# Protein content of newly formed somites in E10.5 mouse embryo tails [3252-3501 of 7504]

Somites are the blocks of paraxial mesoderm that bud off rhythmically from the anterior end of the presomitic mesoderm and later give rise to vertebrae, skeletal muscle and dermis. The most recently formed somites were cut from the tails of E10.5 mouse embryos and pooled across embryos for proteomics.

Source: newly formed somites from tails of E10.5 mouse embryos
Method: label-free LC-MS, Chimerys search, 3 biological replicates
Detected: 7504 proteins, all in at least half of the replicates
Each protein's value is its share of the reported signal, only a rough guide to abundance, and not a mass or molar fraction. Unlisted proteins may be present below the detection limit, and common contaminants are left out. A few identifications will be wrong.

3252. Hddc2 (5'-deoxynucleotidase HDDC2) [Q3SXD3]; 22 ppm
3253. Kti12 (Protein KTI12 homolog) [Q9D1R2]; 22 ppm
3254. Acad8 (Acyl-Coenzyme A dehydrogenase family, member 8) [A0A0R4J0P1]; 22 ppm
3255. Eea1 (Early endosome antigen 1) [Q8BL66]; 22 ppm
3256. Ift22 (Intraflagellar transport protein 22 homolog) [Q9DAI2]; 22 ppm
3257. Ndrg3 (Protein NDRG3) [Q9QYF9]; 22 ppm
3258. Amph (Amphiphysin) [A0A0G2JEG8]; 22 ppm
3259. Exoc5 (Exocyst complex component 5) [Q3TPX4]; 22 ppm
3260. Plbd2 (Putative phospholipase B-like 2) [Q3TCN2]; 22 ppm
3261. Rb1cc1 (RB1-inducible coiled-coil 1) [B2RX00]; 22 ppm
3262. P3h3 (Prolyl 3-hydroxylase 3) [Q8CG70]; 22 ppm
3263. Nudt3 (Diphosphoinositol polyphosphate phosphohydrolase 1) [Q9JI46]; 22 ppm
3264. Mrtfb (Megakaryoblastic leukemia 2 isoform 3) [G3X8R8]; 22 ppm
3265. Rars2 (Probable arginine--tRNA ligase, mitochondrial) [Q3U186]; 22 ppm
3266. Rhot2 (Mitochondrial Rho GTPase 2) [Q8JZN7]; 22 ppm
3267. Ddx11 (ATP-dependent DNA helicase DDX11) [Q6AXC6]; 22 ppm
3268. Napg (Gamma-soluble NSF attachment protein) [D3Z4B2]; 22 ppm
3269. Pml (Protein PML) [Q60953]; 22 ppm
3270. Epb42 (Protein 4.2) [P49222]; 22 ppm
3271. Mmtag2 (Multiple myeloma tumor-associated protein 2 homolog) [Q99LX5]; 22 ppm
3272. Chmp1b2 (Charged multivesicular body protein 1B2) [Q9CQD4]; 22 ppm
3273. Tle1 (Transducin-like enhancer protein 1) [Q5SQA3]; 22 ppm
3274. Trappc3 (Trafficking protein particle complex subunit 3) [O55013]; 22 ppm
3275. Fgg (Fibrinogen gamma chain) [Q3UER8]; 22 ppm
3276. Itga3 (Integrin alpha-3) [Q62470]; 22 ppm
3277. Septin6 (Septin-6) [Q9R1T4]; 22 ppm
3278. Chmp1a (Charged multivesicular body protein 1a) [Q921W0]; 22 ppm
3279. Znf512 (Zinc finger protein 512) [Q69Z99]; 22 ppm
3280. Ube4a (Ubiquitin conjugation factor E4 A) [G3X9Y5]; 22 ppm
3281. Pias4 (Putative uncharacterized protein) [Q3UGQ2]; 22 ppm
3282. Lrrc41 (Leucine-rich repeat-containing protein 41) [Q8K1C9]; 22 ppm
3283. Zfp428 (Zinc finger protein 428) [H3BLD9]; 22 ppm
3284. Fcsk (L-fucose kinase) [Q7TMC8]; 22 ppm
3285. Apaf1 (Apoptotic protease-activating factor 1) [Q5DU30]; 22 ppm
3286. Prc1 (Protein regulator of cytokinesis 1) [G3UW86]; 22 ppm
3287. Ppil4 (Peptidyl-prolyl cis-trans isomerase-like 4) [Q9CXG3]; 22 ppm
3288. Zfand6 (AN1-type zinc finger protein 6) [Q9DCH6]; 22 ppm
3289. Rnaset2b (Ribonuclease T2-B) [C0HKG6]; 22 ppm
3290. Ptpn9 (Tyrosine-protein phosphatase non-receptor type 9) [O35239]; 22 ppm
3291. Araf (Serine/threonine-protein kinase A-Raf) [P04627]; 22 ppm
3292. Mrps36 (28S ribosomal protein S36, mitochondrial) [Q9D6T9]; 22 ppm
3293. Fnbp4 (Formin binding protein 4) [A0A0R4IZZ6]; 22 ppm
3294. Stxbp2 (Putative uncharacterized protein) [Q548T0]; 22 ppm
3295. Tsc2 (Putative uncharacterized protein) [Q3UHB2]; 22 ppm
3296. Mrps26 (Small ribosomal subunit protein mS26) [Q80ZS3]; 22 ppm
3297. Trappc11 (Trafficking protein particle complex subunit 11) [B2RXC1]; 22 ppm
3298. Polr3f (Putative uncharacterized protein) [Q8C108]; 22 ppm
3299. Ap3s1 (AP-3 complex subunit sigma-1) [Q9DCR2]; 22 ppm
3300. Snx18 (Sorting nexin) [Q8C788]; 22 ppm
3301. Nelfe (Negative elongation factor E) [P19426]; 22 ppm
3302. Q3TMV8 (DCN1-like protein); 22 ppm
3303. Cdc42ep4 (Cdc42 effector protein 4) [Q9JM96]; 22 ppm
3304. Myo9b (Unconventional myosin-IXb) [E9PZW8]; 22 ppm
3305. Rcor1 (REST corepressor 1) [Q8CFE3]; 22 ppm
3306. Usp3 (Ubiquitin carboxyl-terminal hydrolase 3) [Q91W36]; 22 ppm
3307. Fbxl18 (F-box and leucine-rich repeat protein 18) [E9PYR1]; 22 ppm
3308. Tox4 (MKIAA0737 protein) [Q6A006]; 22 ppm
3309. Ndufb1 (NADH dehydrogenase [ubiquinone] 1 beta subcomplex subunit 1) [P0DN34]; 22 ppm
3310. Apmap (Adipocyte plasma membrane-associated protein) [Q9D7N9]; 22 ppm
3311. Wdr46 (WD repeat domain 46) [A0A068BFS0]; 22 ppm
3312. Parp2 (Poly [ADP-ribose] polymerase 2) [O88554]; 22 ppm
3313. Cdh5 (Cadherin-5) [P55284]; 21 ppm
3314. Nek1 (Nek1 protein) [B2RXX0]; 21 ppm
3315. Ctsz (Cathepsin Z, isoform CRA_b) [Q545I6]; 21 ppm
3316. Hdhd2 (Haloacid dehalogenase-like hydrolase domain-containing protein 2) [Q3UGR5]; 21 ppm
3317. Lrch2 (Leucine-rich repeat and calponin homology domain-containing protein 2) [F6VQ19]; 21 ppm
3318. Brk1 (Protein BRICK1) [Q91VR8]; 21 ppm
3319. Mtmr2 (Phosphatidylinositol-3,5-bisphosphate 3-phosphatase MTMR2) [Q9Z2D1]; 21 ppm
3320. Pklr (Pyruvate kinase) [G3X925]; 21 ppm
3321. Paxbp1 (Uncharacterized protein) [A0A1S6GWK5]; 21 ppm
3322. Ppm1f (Protein phosphatase 1F) [Q8CGA0]; 21 ppm
3323. Scyl2 (SCY1-like protein 2) [Q8CFE4]; 21 ppm
3324. Ndufb7 (NADH dehydrogenase [ubiquinone] 1 beta subcomplex subunit 7) [Q9CR61]; 21 ppm
3325. Gcfc2 (Intron Large complex component GCFC2) [Q8BKT3]; 21 ppm
3326. Vps18 (Vacuolar protein sorting-associated protein 18 homolog) [Q8R307]; 21 ppm
3327. Trip11 (Thyroid hormone receptor interactor 11) [E9Q512]; 21 ppm
3328. Ftsj1 (tRNA (cytidine(32)/guanosine(34)-2'-O)-methyltransferase) [Q8CBC7]; 21 ppm
3329. Slc35a4 (Probable UDP-sugar transporter protein SLC35A4) [A0A087WQH8]; 21 ppm
3330. Ndc1 (Nucleoporin NDC1) [Q8VCB1]; 21 ppm
3331. Cog3 (Conserved oligomeric Golgi complex subunit 3) [E9QL65]; 21 ppm
3332. Vps53 (Putative uncharacterized protein) [Q3TLZ3]; 21 ppm
3333. Mrpl44 (Large ribosomal subunit protein mL44) [Q9CY73]; 21 ppm
3334. Rabl2 (Rab-like protein 2A) [E9Q9D5]; 21 ppm
3335. Pms1 (Postmeiotic segregation increased 1 (S. cerevisiae)) [Q8K119]; 21 ppm
3336. Polb (DNA polymerase beta) [Q8K409]; 21 ppm
3337. Arih2 (Ariadne homolog 2 (Drosophila), isoform CRA_a) [Q3TK92]; 21 ppm
3338. Capg (Putative uncharacterized protein) [Q3UJ44]; 21 ppm
3339. Cdipt (CDP-diacylglycerol--inositol 3-phosphatidyltransferase) [Q8VDP6]; 21 ppm
3340. Rabep2 (Putative uncharacterized protein) [Q3TZJ2]; 21 ppm
3341. Ppp3ca (Protein phosphatase 3 catalytic subunit alpha) [P63328]; 21 ppm
3342. Srsf4 (Putative uncharacterized protein) [Q542V3]; 21 ppm
3343. Mrps2 (Small ribosomal subunit protein uS2m) [Q924T2]; 21 ppm
3344. Gcdh (Glutaryl-CoA dehydrogenase, mitochondrial) [A0A0A0MQ68]; 21 ppm
3345. Psmg3 (Proteasome assembly chaperone 3) [Q9CZH3]; 21 ppm
3346. Setd7 (Histone-lysine N-methyltransferase SETD7) [Q8VHL1]; 21 ppm
3347. Map1lc3b (Microtubule-associated protein 1 light chain 3 beta) [Q2TBF9]; 21 ppm
3348. Coil (Coilin) [E9Q284]; 21 ppm
3349. Serf2 (Small EDRK-rich factor 2) [P84102]; 21 ppm
3350. Os9 (Protein OS-9) [Q8K2C7]; 21 ppm
3351. Spacdr (Putative uncharacterized protein) [Q3U4M0]; 21 ppm
3352. Orc5 (Origin recognition complex subunit 5) [Q9WUV0]; 21 ppm
3353. Agap3 (Arf-GAP with GTPase, ANK repeat and PH domain-containing protein 3) [F8VQE9]; 21 ppm
3354. Aldh4a1 (Delta-1-pyrroline-5-carboxylate dehydrogenase, mitochondrial) [Q8CHT0]; 21 ppm
3355. Utp11 (Probable U3 small nucleolar RNA-associated protein 11) [Q9CZJ1]; 21 ppm
3356. Ube2v2 (Ubiquitin-conjugating enzyme E2 variant 2) [Q4VBX4]; 21 ppm
3357. Notch1 (Neurogenic locus notch homolog protein 1) [Q01705]; 21 ppm
3358. Polr1g (DNA-directed RNA polymerase I subunit RPA34) [Q76KJ5]; 21 ppm
3359. Smarcal1 (SWI/SNF-related matrix-associated actin-dependent regulator of chromatin subfamily A-like protein 1) [Q8BJL0]; 21 ppm
3360. Mmp14 (Matrix metalloproteinase-14) [P53690]; 21 ppm
3361. Trim71 (E3 ubiquitin-protein ligase TRIM71) [Q1PSW8]; 21 ppm
3362. Snx9 (Sorting nexin) [Q3TZU7]; 21 ppm
3363. Uqcc1 (Ubiquinol-cytochrome c reductase complex assembly factor 1) [Q9CWU6]; 21 ppm
3364. Taf2 (TAF2 RNA polymerase II, TATA box binding protein (TBP)-associated factor) [B9EJX5]; 21 ppm
3365. Clip2 (CAP-Gly domain-containing linker protein 2) [Q9Z0H8]; 21 ppm
3366. Bles03 (UPF0696 protein C11orf68 homolog) [Q8VD62]; 21 ppm
3367. Mtarc2 (Mitochondrial amidoxime reducing component 2) [Q922Q1]; 21 ppm
3368. Eif4e2 (Eukaryotic translation initiation factor 4E type 2) [Q8BMB3]; 21 ppm
3369. Ppp6r1 (SAPS domain family, member 1) [B2RUA5]; 21 ppm
3370. Fbxo21 (F-box only protein 21) [Q8VDH1]; 20 ppm
3371. Fam107b (Protein FAM107B) [H9H9T1]; 20 ppm
3372. Shoc2 (Leucine-rich repeat protein SHOC-2) [O88520]; 20 ppm
3373. Reep3 (Receptor expression-enhancing protein 3) [A0A1W2P8A8]; 20 ppm
3374. Abr (Active breakpoint cluster region-related protein) [Q5SSL4]; 20 ppm
3375. Unc119 (Protein unc-119 homolog A) [B1AQD9]; 20 ppm
3376. Bcar1 (Putative uncharacterized protein) [Q3TJB5]; 20 ppm
3377. Taok1 (non-specific serine/threonine protein kinase) [B2RX66]; 20 ppm
3378. Scd1 (Acyl-CoA desaturase 1) [P13516]; 20 ppm
3379. Cdk13 (Cyclin-dependent kinase 13) [Q69ZA1]; 20 ppm
3380. Vangl2 (MKIAA1215 protein) [Q6ZPV8]; 20 ppm
3381. Fdft1 (Squalene synthase) [P53798]; 20 ppm
3382. Mrpl58 (Large ribosomal subunit protein mL62) [Q8R035]; 20 ppm
3383. Atp6v1f (V-type proton ATPase subunit F) [Q9D1K2]; 20 ppm
3384. Med12 (Mediator of RNA polymerase II transcription subunit 12) [A2AGH6]; 20 ppm
3385. Pigt (Putative uncharacterized protein) [Q3U5R2]; 20 ppm
3386. Eri1 (3'-5' exoribonuclease 1) [A0A0R4J0C8]; 20 ppm
3387. Ndufb8 (NADH dehydrogenase [ubiquinone] 1 beta subcomplex subunit 8, mitochondrial) [Q9D6J5]; 20 ppm
3388. Pnkp (Bifunctional polynucleotide phosphatase/kinase) [G5E8N7]; 20 ppm
3389. Kcmf1 (E3 ubiquitin-protein ligase KCMF1) [Q80UY2]; 20 ppm
3390. Rpusd2 (Pseudouridylate synthase RPUSD2) [Q149F1]; 20 ppm
3391. Rabl6 (Rab-like protein 6) [Q5U3K5]; 20 ppm
3392. Scrn2 (Secernin-2) [Q8VCA8]; 20 ppm
3393. Max (Protein max) [P28574]; 20 ppm
3394. Palm (Putative uncharacterized protein) [Q3TRX4]; 20 ppm
3395. Mcm3ap (Germinal-center associated nuclear protein) [Q9WUU9]; 20 ppm
3396. Tollip (Putative uncharacterized protein) [Q8BQL7]; 20 ppm
3397. Cfap20 (Cilia- and flagella-associated protein 20) [Q8BTU1]; 20 ppm
3398. Telo2 (Telomere length regulation protein TEL2 homolog) [Q9DC40]; 20 ppm
3399. Chlsn (Cholesin) [Q9CXL3]; 20 ppm
3400. Gpd1l (Glycerol-3-phosphate dehydrogenase) [B2RSR7]; 20 ppm
3401. Ermp1 (Endoplasmic reticulum metallopeptidase 1) [Q3UVK0]; 20 ppm
3402. Carhsp1 (Putative uncharacterized protein) [Q3UD53]; 20 ppm
3403. Stk26 (Serine/threonine-protein kinase 26) [Q99JT2]; 20 ppm
3404. Mios (GATOR2 complex protein MIOS) [Q8VE19]; 20 ppm
3405. Znf24 (Zinc finger protein 24) [Q91VN1]; 20 ppm
3406. Asb6 (Putative uncharacterized protein) [Q8BTR9]; 20 ppm
3407. Amdhd2 (N-acetylglucosamine-6-phosphate deacetylase) [Q8JZV7]; 20 ppm
3408. Sall2 (Putative uncharacterized protein) [Q8BP69]; 20 ppm
3409. Nynrin (Protein NYNRIN) [Q5DTZ0]; 20 ppm
3410. Dhodh (Dihydroorotate dehydrogenase (quinone), mitochondrial) [O35435]; 20 ppm
3411. Tns3 (Tensin-3) [Q5SSZ5]; 20 ppm
3412. Mettl3 (N6-adenosine-methyltransferase subunit METTL3) [A0A0R4J041]; 20 ppm
3413. Zc2hc1a (Zinc finger C2HC domain-containing protein 1A) [Q8BJH1]; 20 ppm
3414. Vps33b (Vacuolar protein sorting-associated protein 33B) [P59016]; 20 ppm
3415. Igfbp2 (Insulin-like growth factor-binding protein 2) [P47877]; 20 ppm
3416. Naa12 (MCG141091, isoform CRA_a) [Q9CQX6]; 20 ppm
3417. Esyt1 (Extended synaptotagmin-1) [Q3U7R1]; 20 ppm
3418. Pde5a (cGMP-specific 3',5'-cyclic phosphodiesterase) [Q8CG03]; 20 ppm
3419. Dohh (Deoxyhypusine hydroxylase) [Q99LN9]; 20 ppm
3420. Srbd1 (S1 RNA-binding domain-containing protein 1) [F8WGW3]; 20 ppm
3421. Smg6 (Telomerase-binding protein EST1A) [P61406]; 20 ppm
3422. Cdk5rap2 (CDK5 regulatory subunit associated protein 2) [Q0VGR5]; 20 ppm
3423. Peg12 (FRAT3) [Q9WVA7]; 20 ppm
3424. Sun2 (SUN domain-containing protein 2) [Q8BJS4]; 20 ppm
3425. Sepsecs (O-phosphoseryl-tRNA(Sec) selenium transferase) [Q6P6M7]; 20 ppm
3426. Trim32 (E3 ubiquitin-protein ligase TRIM32) [Q8CH72]; 20 ppm
3427. Cdca7 (Cell division cycle-associated protein 7) [Q9D0M2]; 20 ppm
3428. Polr1f (TWIST neighbor) [B2RT77]; 20 ppm
3429. Irf2bpl (Probable E3 ubiquitin-protein ligase IRF2BPL) [Q8K3X4]; 20 ppm
3430. Grn (Granulins) [Q3U9N4]; 20 ppm
3431. Ttc5 (Tetratricopeptide repeat protein 5) [Q99LG4]; 20 ppm
3432. Stk39 (Serine/threonine kinase 39, STE20/SPS1 homolog (Yeast)) [A2AQL0]; 20 ppm
3433. Zswim8 (Zinc finger SWIM domain-containing protein 8) [Q3UHH1]; 20 ppm
3434. Rassf7 (Ras association domain-containing protein 7) [A0A1B0GRE0]; 20 ppm
3435. Phc2 (Polyhomeotic-like protein 2) [Q9QWH1]; 20 ppm
3436. Kif20b (Kinesin-like protein KIF20B) [Q80WE4]; 20 ppm
3437. Msh3 (MutS homolog 3 (E. coli)) [B2RWY6]; 20 ppm
3438. Sort1 (Sortilin) [Q6PHU5]; 20 ppm
3439. Dhps (Deoxyhypusine synthase) [Q3TXU5]; 20 ppm
3440. Kri1 (Protein KRI1 homolog) [F6WIU1]; 20 ppm
3441. Slain2 (SLAIN motif-containing protein 2) [Q8CI08]; 20 ppm
3442. Pole2 (DNA polymerase epsilon subunit 2) [O54956]; 20 ppm
3443. Zfpl1 (Zinc finger protein-like 1) [Q9DB43]; 19 ppm
3444. Trappc4 (Putative uncharacterized protein) [Q544R8]; 19 ppm
3445. Eloa (Elongin-A) [Q8CB77]; 19 ppm
3446. Mycbp2 (E3 ubiquitin-protein ligase MYCBP2) [F6SMY7]; 19 ppm
3447. Cdk5rap3 (Putative uncharacterized protein) [Q3TLJ5]; 19 ppm
3448. Sap30 (Histone deacetylase complex subunit SAP30) [O88574]; 19 ppm
3449. Oxa1l (Putative uncharacterized protein) [Q3TC56]; 19 ppm
3450. Praf2 (PRA1 family protein 2) [Q9JIG8]; 19 ppm
3451. Cdca2 (Cell division cycle-associated protein 2) [Q14B71]; 19 ppm
3452. Zfp362 (Zinc finger protein 362) [B1ASA5]; 19 ppm
3453. Usp28 (Ubiquitin carboxyl-terminal hydrolase 28) [Q5I043]; 19 ppm
3454. Sh3bp4 (SH3 domain-binding protein 4) [Q921I6]; 19 ppm
3455. Washc2 (WASH complex subunit 2) [Q6PGL7]; 19 ppm
3456. Sumf2 (Inactive C-alpha-formylglycine-generating enzyme 2) [Q8BPG6]; 19 ppm
3457. Stk4 (Serine/threonine-protein kinase 4) [Q9JI11]; 19 ppm
3458. Tspan6 (Tetraspanin-6) [O70401]; 19 ppm
3459. Mycbp (c-Myc-binding protein) [Q9EQS3]; 19 ppm
3460. Vps35l (RIKEN cDNA 9030624J02 gene) [I1E4X5]; 19 ppm
3461. Smyd2 (N-lysine methyltransferase SMYD2) [Q8R5A0]; 19 ppm
3462. Scaf4 (SR-related and CTD-associated factor 4) [Q7TSH6]; 19 ppm
3463. Hmmr (Hyaluronan mediated motility receptor) [Q00547]; 19 ppm
3464. Ambra1 (Activating molecule in BECN1-regulated autophagy protein 1) [A2AH22]; 19 ppm
3465. Gins1 (DNA replication complex GINS protein PSF1) [Q9CZ15]; 19 ppm
3466. Chd5 (Chromodomain-helicase-DNA-binding protein 5) [E9PYL1]; 19 ppm
3467. Rala (Ras-related protein Ral-A) [P63321]; 19 ppm
3468. DSCC1 (Sister chromatid cohesion protein DCC1) [Q14AI0]; 19 ppm
3469. Zmym3 (Zinc finger MYM-type protein 3) [Q9JLM4]; 19 ppm
3470. Bri3bp (BRI3-binding protein) [Q8BXV2]; 19 ppm
3471. Steep1 (STING ER exit protein) [Q8VDP2]; 19 ppm
3472. Kank2 (KN motif and ankyrin repeat domain-containing protein 2) [Q8BX02]; 19 ppm
3473. Rad54l2 (Helicase ARIP4) [E9QKL0]; 19 ppm
3474. Ppox (Protoporphyrinogen oxidase) [P51175]; 19 ppm
3475. Fam114a2 (Protein FAM114A2) [Q8VE88]; 19 ppm
3476. Ttc9c (Tetratricopeptide repeat protein 9C) [Q810A3]; 19 ppm
3477. Sulf2 (MKIAA1247 protein) [Q6ZPV3]; 19 ppm
3478. Impact (Protein IMPACT) [O55091]; 19 ppm
3479. Psph (Phosphoserine phosphatase) [Q99LS3]; 19 ppm
3480. Gss (Glutathione synthetase) [Q541E2]; 19 ppm
3481. Nupl2 (Nucleoporin-like protein 2) [E9QL43]; 19 ppm
3482. H13 (Histocompatibility 13) [A3KGR9]; 19 ppm
3483. Drap1 (Dr1-associated corepressor) [D3YY09]; 19 ppm
3484. Gnl3l (Guanine nucleotide-binding protein-like 3-like protein) [Q6PGG6]; 19 ppm
3485. Tmtc3 (MCG142017, isoform CRA_a) [G5E8C4]; 19 ppm
3486. Cspg4 (Chondroitin sulfate proteoglycan 4) [Q8VHY0]; 19 ppm
3487. Dennd4c (DENN domain-containing protein 4C) [A6H8H2]; 19 ppm
3488. Emc3 (ER membrane protein complex subunit 3) [Q99KI3]; 19 ppm
3489. Eif4enif1 (Eukaryotic translation initiation factor 4E transporter) [Q9EST3]; 19 ppm
3490. Ndufa11 (NADH dehydrogenase [ubiquinone] 1 alpha subcomplex subunit 11) [G5E814]; 19 ppm
3491. Slc39a10 (Zinc transporter ZIP10) [Q6P5F6]; 19 ppm
3492. Kin (DNA/RNA-binding protein KIN17) [Q8K339]; 19 ppm
3493. Bphl (Putative uncharacterized protein) [Q3TDN8]; 19 ppm
3494. Meis1 (Homeobox protein Meis1) [Q60954]; 19 ppm
3495. Blvra (Biliverdin reductase A) [Q9CY64]; 19 ppm
3496. Zfp593 (Zinc finger protein 593) [Q3U0F2]; 19 ppm
3497. Ovca2 (Esterase OVCA2) [Q9D7E3]; 19 ppm
3498. Mtcl2 (Microtubule cross-linking factor 2) [E1U8D0]; 19 ppm
3499. Ppp2r5c (Serine/threonine-protein phosphatase 2A 56 kDa regulatory subunit gamma isoform) [Q60996]; 19 ppm
3500. Pcf11 (Pre-mRNA cleavage complex 2 protein Pcf11) [G3X9Z4]; 19 ppm
3501. Pam16 (Mitochondrial import inner membrane translocase subunit TIM16) [Q9CQV1]; 19 ppm